Francisella tularensis rplN – Large ribosomal subunit protein uL14

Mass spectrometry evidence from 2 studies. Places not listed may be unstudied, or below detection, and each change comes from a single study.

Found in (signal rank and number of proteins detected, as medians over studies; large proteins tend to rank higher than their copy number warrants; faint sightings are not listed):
* cultured cells; rank 80 of 1300 (1 study)

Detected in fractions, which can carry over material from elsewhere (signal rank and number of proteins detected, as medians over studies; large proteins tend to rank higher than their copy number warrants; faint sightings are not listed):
* cultured cells, membranes; rank 55 of 1100 (1 study)

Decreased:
* membrane-enriched fraction of Francisella tularensis subsp. novicida U112 cultures; lpxD1 null mutant vs wild type, both at 21 °C: 2.3-fold (n=3)
* membrane-enriched fraction of Francisella tularensis subsp. novicida U112 cultures; lpxD1 null mutant vs wild type, both at 25 °C: 2-fold (n=3)